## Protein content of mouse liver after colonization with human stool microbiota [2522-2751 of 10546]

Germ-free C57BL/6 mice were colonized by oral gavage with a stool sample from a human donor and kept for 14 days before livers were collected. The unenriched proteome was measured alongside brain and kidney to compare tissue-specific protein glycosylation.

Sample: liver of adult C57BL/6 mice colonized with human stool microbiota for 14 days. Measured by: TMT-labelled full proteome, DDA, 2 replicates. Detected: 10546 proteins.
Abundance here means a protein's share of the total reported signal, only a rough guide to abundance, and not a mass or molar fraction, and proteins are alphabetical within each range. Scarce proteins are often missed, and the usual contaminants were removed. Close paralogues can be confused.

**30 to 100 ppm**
Gene	Protein
Abca1	Phospholipid-transporting ATPase ABCA1
Acot11	Acyl-coenzyme A thioesterase 11
Add3	Gamma-adducin
Adi1	Acireductone dioxygenase
Adss1	Adenylosuccinate synthetase isozyme 1
Adss2	Adenylosuccinate synthetase isozyme 2
Afg3l1	Mitochondrial inner membrane m-AAA protease component AFG3L1
Aftph	Aftiphilin
Akap8	A-kinase anchor protein 8
Anxa3	Annexin A3
Apip	Methylthioribulose-1-phosphate dehydratase
Aqr	RNA helicase aquarius
Arfgap3	ADP-ribosylation factor GTPase-activating protein 3
Arhgap18	Rho GTPase-activating protein 18
Arhgap21	Rho GTPase-activating protein 21
Arhgap32	Rho GTPase-activating protein 32
Arhgef11	Rho guanine nucleotide exchange factor (GEF) 11
Arhgef2	Rho guanine nucleotide exchange factor 2
Armt1	Damage-control phosphatase ARMT1
Arpp19	cAMP-regulated phosphoprotein 19
Arrb1	Beta-arrestin-1
Asrgl1	Isoaspartyl peptidase/L-asparaginase
Atp6v1f	V-type proton ATPase subunit F
Atp8a1	Phospholipid-transporting ATPase IA
Bcam	Basal cell adhesion molecule
Bnip3	BCL2/adenovirus E1B 19 kDa protein-interacting protein 3
Camsap3	Calmodulin-regulated spectrin-associated protein 3
Carhsp1	Calcium-regulated heat stable protein 1
Cc2d1a	Coiled-coil and C2 domain-containing protein 1A
Ccdc88a	Girdin
Ccdc9	Coiled-coil domain-containing protein 9
Cela2a	Chymotrypsin-like elastase family member 2A
Cert1	Ceramide transfer protein
Chid1	Chitinase domain-containing protein 1
Ckm	Creatine kinase M-type
Clcc1	Chloride channel CLIC-like protein 1
Cnpy3	Protein canopy homolog 3
Cog1	Conserved oligomeric Golgi complex subunit 1
Colgalt1	Procollagen galactosyltransferase 1
Commd2	COMM domain-containing protein 2
Coq7	NADPH-dependent 3-demethoxyubiquinone 3-hydroxylase, mitochondrial
Cpd	Carboxypeptidase D
Cpped1	Serine/threonine-protein phosphatase CPPED1
Cpsf6	Cleavage and polyadenylation specificity factor subunit 6
Csnk1a1	Casein kinase I isoform alpha
Csnk2a2	Casein kinase II subunit alpha'
Ddx39a	ATP-dependent RNA helicase DDX39A
Dennd5b	DENN domain-containing protein 5B
Dhodh	Dihydroorotate dehydrogenase (quinone), mitochondrial
Dhrs3	Short-chain dehydrogenase/reductase 3
Diaph2	Protein diaphanous homolog 2
Dnajb2	DnaJ homolog subfamily B member 2
Dnajb6	DnaJ homolog subfamily B member 6
Dpy19l1	Protein C-mannosyl-transferase DPY19L1
Drg1	Developmentally-regulated GTP-binding protein 1
Dysf	Dysferlin
Ehd2	EH domain-containing protein 2
Ehd4	EH domain-containing protein 4
Eif4a3	Eukaryotic initiation factor 4A-III
Emc8	ER membrane protein complex subunit 8
Eml2	Echinoderm microtubule-associated protein-like 2
Exoc3	Exocyst complex component 3
Exosc10	Exosome complex component 10
Exosc5	Exosome complex component RRP46
Fads2	Acyl-CoA 6-desaturase
Fam210a	Protein FAM210A
Fam210b	Protein FAM210B, mitochondrial
Fat1	FAT atypical cadherin 1
Fcho2	F-BAR domain only protein 2
Galk2	N-acetylgalactosamine kinase
Gamt	Guanidinoacetate N-methyltransferase
Gdap1l1	Ganglioside-induced differentiation-associated protein 1-like 1
Gm4951	Interferon-gamma-inducible GTPase Ifgga2 protein
Gmfb	Glia maturation factor beta
Gng5	Guanine nucleotide-binding protein G(I)/G(S)/G(O) subunit gamma-5
Gnl1	Guanine nucleotide-binding protein-like 1
Gpr158	Metabotropic glycine receptor
Gstm5	Glutathione S-transferase Mu 5
H2-Q10	H-2 class I histocompatibility antigen, Q10 alpha chain
Hacd2	Very-long-chain (3R)-3-hydroxyacyl-CoA dehydratase 2
Hbb-b2	Hemoglobin subunit beta-2
Herc1	HECT and RLD domain-containing E3 ubiquitin protein ligase family member 1
Herc2	E3 ubiquitin-protein ligase HERC2
Hexb	Beta-hexosaminidase subunit beta
Hip1	Huntingtin-interacting protein 1
Hsd17b6	17-beta-hydroxysteroid dehydrogenase type 6
Hspa14	Heat shock 70 kDa protein 14
Hspb1	Heat shock protein beta-1
Htra2	Serine protease HTRA2, mitochondrial
Ifih1	Interferon-induced helicase C domain-containing protein 1
Ipo11	Importin-11
Iscu	Iron-sulfur cluster assembly enzyme ISCU
Jak1	Tyrosine-protein kinase JAK1
Kidins220	Kinase D-interacting substrate 220
Klhdc4	Kelch domain-containing protein 4
Larp4b	La-related protein 4B
Larp7	La-related protein 7
Lims1	LIM and senescent cell antigen-like-containing domain protein 1
Magi1	Membrane-associated guanylate kinase, WW and PDZ domain-containing protein 1
Man2c1	Alpha-mannosidase 2C1
Maoa	Amine oxidase [flavin-containing] A
Map2k3	Dual specificity mitogen-activated protein kinase kinase 3
Map2k6	Dual specificity mitogen-activated protein kinase kinase 6
Map3k5	Mitogen-activated protein kinase kinase kinase 5
Map7d2	MAP7 domain-containing protein 2
Mapk3	Mitogen-activated protein kinase 3
Mapre2	Microtubule-associated protein RP/EB family member 2
Mark2	Serine/threonine-protein kinase MARK2
Mast1	Microtubule-associated serine/threonine-protein kinase 1
Mcat	Malonyl-CoA-acyl carrier protein transacylase, mitochondrial
Mcee	Methylmalonyl-CoA epimerase, mitochondrial
Mcu	Calcium uniporter protein, mitochondrial
Mgat1	Alpha-1,3-mannosyl-glycoprotein 2-beta-N-acetylglucosaminyltransferase
Mms19	MMS19 nucleotide excision repair protein homolog
Mobp	Myelin-associated oligodendrocyte basic protein
Mrpl38	Large ribosomal subunit protein mL38
Mrpl58	Large ribosomal subunit protein mL62
Mrpl9	Large ribosomal subunit protein bL9m
Mrps16	Small ribosomal subunit protein bS16m
Mrps2	Small ribosomal subunit protein uS2m
Mrtfb	Myocardin-related transcription factor B
mt-Nd2	NADH-ubiquinone oxidoreductase chain 2
Mtss1	Protein MTSS 1
Mug2	Murinoglobulin-2
Naa50	N-alpha-acetyltransferase 50
Nat8	N-acetyltransferase 8
Nck1	SH2/SH3 adapter protein Nck1
Ndufb9	NADH dehydrogenase [ubiquinone] 1 beta subcomplex subunit 9
Nos1	Nitric oxide synthase 1
Npc1	NPC intracellular cholesterol transporter 1
Nup50	Nuclear pore complex protein Nup50
Nutf2	Nuclear transport factor 2
Ociad2	OCIA domain-containing protein 2
Oga	Protein O-GlcNAcase
Ogfr	Opioid growth factor receptor
Osbpl9	Oxysterol-binding protein-related protein 9
Otulin	Ubiquitin thioesterase otulin
Pacs1	Phosphofurin acidic cluster sorting protein 1
Pafah1b2	Platelet-activating factor acetylhydrolase IB subunit alpha2
Paip1	Polyadenylate-binding protein-interacting protein 1
Pam16	Mitochondrial import inner membrane translocase subunit TIM16
Pank1	Pantothenate kinase 1
Pard3	Partitioning defective 3 homolog
Pcmtd1	Protein-L-isoaspartate O-methyltransferase domain-containing protein 1
Pdzd8	PDZ domain-containing protein 8
Pex11g	Peroxisomal membrane protein 11C
Pgrmc2	Membrane-associated progesterone receptor component 2
Phactr4	Phosphatase and actin regulator 4
Phkg2	Phosphorylase b kinase gamma catalytic chain, liver/testis isoform
Pik3r1	Phosphatidylinositol 3-kinase regulatory subunit alpha
Pla2g6	85/88 kDa calcium-independent phospholipase A2
Plcb4	1-phosphatidylinositol 4,5-bisphosphate phosphodiesterase
Plekha7	Pleckstrin homology domain-containing family A member 7
Plrg1	Pleiotropic regulator 1
Pnn	Pinin
Poldip3	Polymerase delta-interacting protein 3
Pon2	Serum paraoxonase/arylesterase 2
Ppfibp2	Liprin-beta-2
Ppip5k2	Inositol hexakisphosphate and diphosphoinositol-pentakisphosphate kinase 2
Ppp1r10	Serine/threonine-protein phosphatase 1 regulatory subunit 10
Ppp1r9b	Neurabin-2
Prkaa2	5'-AMP-activated protein kinase catalytic subunit alpha-2
Prkag1	5'-AMP-activated protein kinase subunit gamma-1
Prmt1	Protein arginine N-methyltransferase 1
Psat1	Phosphoserine aminotransferase
Ptpa	Serine/threonine-protein phosphatase 2A activator
Ptpmt1	Phosphatidylglycerophosphatase and protein-tyrosine phosphatase 1
Rabl6	Rab-like protein 6
Rala	Ras-related protein Ral-A
Ranbp3	Ran-binding protein 3
Rap1a	Ras-related protein Rap-1A
Rbbp9	Serine hydrolase RBBP9
Rcc2	Protein RCC2
Reep5	Receptor expression-enhancing protein 5
Reps1	RalBP1-associated Eps domain-containing protein 1
Rnf114	E3 ubiquitin-protein ligase RNF114
Sacs	Sacsin
Scin	Scinderin
Scyl1	N-terminal kinase-like protein
Sf1	Splicing factor 1
Sf3b5	Splicing factor 3B subunit 5
Sf3b6	Splicing factor 3B subunit 6
Sfxn5	Sideroflexin-5
Sik3	Serine/threonine-protein kinase SIK3
Sirt5	NAD-dependent protein deacylase sirtuin-5, mitochondrial
Slc10a1	Hepatic sodium/bile acid cotransporter
Slc25a16	Solute carrier family 25 member 16
Slc25a45	Solute carrier family 25 member 45
Slc30a9	Proton-coupled zinc antiporter SLC30A9, mitochondrial
Slc37a4	Solute carrier family 37 (glucose-6-phosphate transporter), member 4
Slc8a1	Sodium/calcium exchanger 1
Snap47	Synaptosomal-associated protein 47
Soat2	Sterol O-acyltransferase 2
Sorbs3	Vinexin
Spryd4	SPRY domain-containing protein 4
Steap3	Metalloreductase STEAP3
Stxbp2	Syntaxin-binding protein 2
Stxbp5	Syntaxin-binding protein 5
Sub1	Activated RNA polymerase II transcriptional coactivator p15
Supt6h	Transcription elongation factor SPT6
Supv3l1	ATP-dependent RNA helicase SUPV3L1, mitochondrial
Swap70	Switch-associated protein 70
Syt3	Synaptotagmin-3
Tapbp	Tapasin
Tax1bp1	Tax1-binding protein 1 homolog
Tcea1	Transcription elongation factor A protein 1
Tfip11	Tuftelin-interacting protein 11
Tfr2	Transferrin receptor protein 2
Timm10	Mitochondrial import inner membrane translocase subunit Tim10
Tnpo1	Transportin-1
Tomm40	Mitochondrial import receptor subunit TOM40 homolog
Tomm5	Mitochondrial import receptor subunit TOM5 homolog
Trappc11	Trafficking protein particle complex subunit 11
Tsfm	Elongation factor Ts, mitochondrial
Tymp	Thymidine phosphorylase
Uap1l1	UDP-N-acetylhexosamine pyrophosphorylase-like protein 1
Uba7	Ubiquitin-like modifier-activating enzyme 7
Ube2l3	Ubiquitin-conjugating enzyme E2 L3
Ugt1a6b	UDP-glucuronosyltransferase
Ugt1a9	UDP-glucuronosyltransferase 1A9
Vps8	Vacuolar protein sorting-associated protein 8 homolog
Vtn	Vitronectin
Washc4	WASH complex subunit 4
Wfs1	Wolframin
Xrcc5	X-ray repair cross-complementing protein 5
Ywhab	14-3-3 protein beta/alpha
Zbtb8os	Protein archease
Zc3h11a	Zinc finger CCCH domain-containing protein 11A
Zfyve1	Zinc finger FYVE domain-containing protein 1
Znf326	DBIRD complex subunit ZNF326